slx9 (Family with sequence similarity 207 member A), Danio rerio

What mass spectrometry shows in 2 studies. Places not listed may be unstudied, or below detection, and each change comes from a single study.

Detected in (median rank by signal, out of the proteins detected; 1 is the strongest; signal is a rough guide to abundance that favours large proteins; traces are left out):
- liver: no. 2600 of 5200 (1 study)
- PAC2 cells: no. 3700 of 6400 (1 study)

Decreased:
- day 28 (late stationary phase) vs day 4 (early exponential phase) — zebrafish PAC2 embryonic cell line cultured cells — 3.1x (n=3)
- day 18 (early stationary phase) vs day 7 (mid-exponential phase) — zebrafish PAC2 embryonic cell line cultured cells — 2.1x (n=3)